Anionic metabolite changes in Porphyromonas gingivalis exposed to curcumin

Curcumin, the main polyphenol of turmeric, strongly inhibits growth of the periodontal pathogen Porphyromonas gingivalis but spares some other oral bacteria. Cultures were grown anaerobically for 24 hours in tryptic soy broth with or without curcumin, both with 0.1% DMSO vehicle. Intracellular anionic metabolites were compared by capillary electrophoresis–mass spectrometry.

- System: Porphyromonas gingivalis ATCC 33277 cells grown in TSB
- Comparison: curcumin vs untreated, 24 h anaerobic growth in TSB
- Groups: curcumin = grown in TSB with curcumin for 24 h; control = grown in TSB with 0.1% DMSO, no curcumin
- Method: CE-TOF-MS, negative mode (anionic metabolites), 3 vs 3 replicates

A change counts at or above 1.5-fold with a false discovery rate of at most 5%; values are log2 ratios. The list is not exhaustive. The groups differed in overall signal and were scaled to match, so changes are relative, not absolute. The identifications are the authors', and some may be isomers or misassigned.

Of 81 compounds tested, 3 were higher and 8 lower in “curcumin” than in “control”.

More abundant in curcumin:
Crotonic acid: +1.4; 3-Hydroxyisovaleric acid: +1.1; Heptanoic acid: +1.0.

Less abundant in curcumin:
Phosphoserine: -1.5; Isobutyryl-CoA: -1.2; Hydroxyphenylacetic acid or Anisic acid or Mandelic acid: -1.1; CDP: -1.1; dATP: -0.9; dTTP: -0.7; GMP: -0.7.

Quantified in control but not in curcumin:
Malic acid: 3/3 replicates.

Several deoxynucleotides and CDP fall (dATP, dTTP, CDP), and malic acid is not detected in treated cells.